HDGFRP3 (PWWP domain-containing protein) in Gallus gallus [A0A3Q2UG65]

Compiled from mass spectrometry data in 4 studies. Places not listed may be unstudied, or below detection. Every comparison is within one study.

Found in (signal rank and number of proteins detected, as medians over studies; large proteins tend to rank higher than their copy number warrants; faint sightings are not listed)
brain	#1100 of 6300 (1 study)
chondrogenic micromass culture	#2100 of 5900 (1 study)
DT40 cells	#3400 of 6100 (1 study)

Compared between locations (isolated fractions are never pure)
migrasomes (collagen) vs cell body, in Gallus gallus embryo cells: 2.3-fold lower (n=3)